**Crabp1, Cellular retinoic acid-binding protein 1, Rattus norvegicus [P62966]**

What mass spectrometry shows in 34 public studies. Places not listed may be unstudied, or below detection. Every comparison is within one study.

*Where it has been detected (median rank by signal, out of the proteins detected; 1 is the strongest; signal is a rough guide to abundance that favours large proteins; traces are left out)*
periodontal ligament  #65 of 600 (1 study)
heart primordium  #480 of 7200 (1 study)
INS-1 832/13 cells  #320 of 3200 (1 study)
spermatids  #640 of 4200 (1 study)
spermatocytes  #670 of 4300 (1 study)
retina  #280 of 690 (1 study)
skin  #300 of 780 (1 study)
INS-1E cells  #1100 of 6300 (2 studies, 690 to 1500)
Sertoli cells  #980 of 4400 (1 study)
testis  #980 of 3000 (4 studies, 860 to 1100)
brain  #1600 of 6100 (2 studies, 190 to 3000)
primitive heart tube  #1800 of 7100 (1 study)
PC12 cells  #1500 of 3700 (2 studies, 1100 to 1900)
spinal cord  #1700 of 4900 (3 studies, 1300 to 1900)
cortical neurons  #2500 of 4700 (1 study)
submandibular gland  #2600 of 4700 (1 study)
neurointermediate lobe of pituitary  #3600 of 7400 (2 studies, 3500 to 3700)
frontal cortex  #3600 of 6700 (1 study)
hippocampus  #3900 of 5600 (5 studies, 1400 to 4100)
kidney  #4800 of 7600 (2 studies, 4300 to 5300)

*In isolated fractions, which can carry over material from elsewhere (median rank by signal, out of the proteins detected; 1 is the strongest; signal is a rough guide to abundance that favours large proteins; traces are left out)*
INS-1E cells, cytoplasm  #210 of 6800 (1 study)

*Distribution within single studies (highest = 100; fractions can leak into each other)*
testis 100, kidney 14, brain 11
testis 100, kidney 14
tumor cell spheroids 100, angiotumoroids 15
fractions of INS-1E cells: cytoplasm 100, whole 25, nucleus 1, membranes 1

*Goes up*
angiotumoroids of primary rat breast tumor cells co-cultured with adipose-derived microvascular fragments in low-attachment culture vs spheroids of rat adipose-derived microvascular fragments grown in low-attachment culture | angiotumoroid (tumor cells plus microvascular fragments) vs microvascular fragment spheroid | quantified only in Angiotumoroid (n=4)
lungs of neonatal rats | bronchopulmonary dysplasia model with vehicle vs sham | 2.3-fold (n=6)

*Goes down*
angiotumoroids of primary rat breast tumor cells co-cultured with adipose-derived microvascular fragments in low-attachment culture vs spheroids of primary rat breast tumor cells grown in low-attachment culture | angiotumoroid (tumor cells plus microvascular fragments) vs tumor cell spheroid | 6.6-fold (n=4)
primary cells from DMBA-induced mammary tumours of female Wistar rats, expanded in culture | 3D spheroid culture vs 2D monolayer culture | 2.7-fold (n=5)

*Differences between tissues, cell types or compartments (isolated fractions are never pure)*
femoral bone tissue of rats | defect callus with scaffold vs contralateral bone, non-diabetic rats, 21 days | 1.7-fold lower (n=4)
Rattus norvegicus INS-1E cells | cytoplasm vs total lysate | 3.2-fold higher (n=3)
Rattus norvegicus INS-1E cells | membrane fraction vs total lysate | 75-fold lower (n=3)
Rattus norvegicus INS-1E cells | nucleus vs total lysate | 35-fold lower (n=3)
Rattus norvegicus | testis vs liver, both fresh frozen | quantified only in testis frozen (n=4)
Rattus norvegicus | testis vs kidney | 7.5-fold higher (n=4)